== Dazap2 (DAZ-associated protein 2), Mus musculus ==

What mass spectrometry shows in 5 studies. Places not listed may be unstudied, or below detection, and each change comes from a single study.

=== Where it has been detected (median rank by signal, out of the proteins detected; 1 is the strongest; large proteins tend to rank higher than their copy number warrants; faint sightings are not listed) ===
- CD8+ T cells [rank 4500 of 7900 (1 study)]

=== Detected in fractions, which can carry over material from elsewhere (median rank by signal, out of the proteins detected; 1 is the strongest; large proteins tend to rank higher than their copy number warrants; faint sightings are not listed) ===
- brain, peptide fraction (molecular weight cut-off filtrate) [rank 190 of 630 (1 study)]

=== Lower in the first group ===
- mouse embryonic fibroblasts with non-phosphorylatable eIF2α (S51A, A/A); 200 nM halofuginone (5 h) vs untreated, in eIF2α A/A cells: 1.5× (n=2)
- peptidisc membrane protein library from liver of mice; high-fat diet with ethanol in drinking water vs untreated: 2.2× (n=3)

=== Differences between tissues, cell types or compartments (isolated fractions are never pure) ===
- Mus musculus membranes; lung vs liver: 5.8× lower (n=3)

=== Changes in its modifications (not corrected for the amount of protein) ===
- Y165 phosphotyrosine (Q9DCP9): mouse NMuMG mammary epithelial cells stably expressing the indicated construct; Fgfr2 lacking exon 18 vs full-length Fgfr2: 2.2× higher (n=3)